# Leishmania donovani GMPR (GMP reductase) [E9BDA8]

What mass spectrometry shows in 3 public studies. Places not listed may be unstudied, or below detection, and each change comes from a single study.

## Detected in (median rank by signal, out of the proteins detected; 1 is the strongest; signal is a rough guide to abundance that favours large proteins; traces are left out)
cultured cells	rank 400 of 5600 (3 studies, 200 to 740)
axenic amastigotes	rank 990 of 2500 (1 study)

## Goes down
Leishmania donovani ornithine decarboxylase deletion (del-odc) promastigotes | 48 h putrescine starvation vs putrescine-supplemented 0 h | 1.3-fold (n=3)